**Brain phospholipids in Cre-positive versus Cre-negative Plp1-iCKO-Myrf mice, 12 weeks after tamoxifen**

Deleting the transcription factor Myrf from mature oligodendrocytes, by tamoxifen-induced Cre in Plp1-iCKO-Myrf mice, causes progressive loss of myelin. Whole brains of Cre-positive mice were compared with those of tamoxifen-treated Cre-negative littermates at 12 weeks after tamoxifen, all on control chow.

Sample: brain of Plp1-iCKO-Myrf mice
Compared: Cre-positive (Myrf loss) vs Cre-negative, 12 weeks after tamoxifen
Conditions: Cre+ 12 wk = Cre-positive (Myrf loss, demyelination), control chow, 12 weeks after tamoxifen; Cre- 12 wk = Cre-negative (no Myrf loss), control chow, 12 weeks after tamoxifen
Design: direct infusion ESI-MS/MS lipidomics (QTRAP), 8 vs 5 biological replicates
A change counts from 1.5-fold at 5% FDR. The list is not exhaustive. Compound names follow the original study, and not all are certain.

Of 269 compounds tested, 13 were higher and 49 lower in “Cre+ 12 wk” than in “Cre- 12 wk”.

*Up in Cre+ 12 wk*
PS 32:1	7.6-fold
PS O-38:4	3.9-fold
PC 38:0	3.4-fold
PE 36:6	3-fold
PS O-40:5	2.8-fold
PC O-32:2	2.7-fold
PC 34:3	2.5-fold
PC O-36:0	2-fold
PS 42:11	1.9-fold
PC O-36:4	1.7-fold
PS O-40:4	1.7-fold
PC O-38:5	1.5-fold
PI 36:5	1.5-fold

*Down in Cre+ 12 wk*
PE O-38:3	5.1-fold
PI 38:1	4.9-fold
PE O-38:2	4.8-fold
PA 38:2	4.5-fold
PI 40:0	4.2-fold
PI 38:0	3.5-fold
PS 38:1	3.1-fold
PA 36:2	3-fold
PE O-36:3	3-fold
PE 38:2	2.9-fold
PI 40:2	2.9-fold
PI 40:1	2.9-fold
PE O-36:2	2.8-fold
PE 40:2	2.8-fold
PS 40:2	2.7-fold
PE O-38:1	2.6-fold
PI 36:1	2.5-fold
PA 34:2	2.4-fold
PE O-40:3	2.3-fold
PE O-40:2	2.3-fold
PE O-36:1	2.3-fold
PI 36:2	2.2-fold
PS 38:2	2.2-fold
PA 34:1	2.2-fold
PA 36:3	2.1-fold
PS O-40:2	2.1-fold
PC 40:2	2.1-fold
PC 42:2	2-fold
PC O-38:3	2-fold
PC O-40:2	2-fold
PE O-34:2	2-fold
PI 38:2	1.9-fold
PC 38:2	1.9-fold
PC O-36:3	1.9-fold
PS O-38:1	1.9-fold
PA 38:3	1.9-fold
PI 40:4	1.9-fold
PS 36:1	1.9-fold
PE 36:1	1.8-fold
PE 40:5	1.8-fold
SM 18:1;O2/24:1	1.8-fold
PE 38:1	1.8-fold
PS 40:8	1.7-fold
PA 38:5	1.7-fold
PC O-38:2	1.7-fold
PI 34:1	1.6-fold
PA 36:4	1.6-fold
PE O-34:1	1.6-fold
PC 42:9	1.6-fold

Many ether-linked PE species, such as PE O-38:3 and PE O-38:2 (both about 5-fold lower), are reduced, together with low-unsaturation PI, PA and PS species. Sphingomyelin with a 24:1 (nervonic) acyl chain, a characteristic myelin sphingolipid, is also lower. These changes fit a loss of myelin from the whole brain.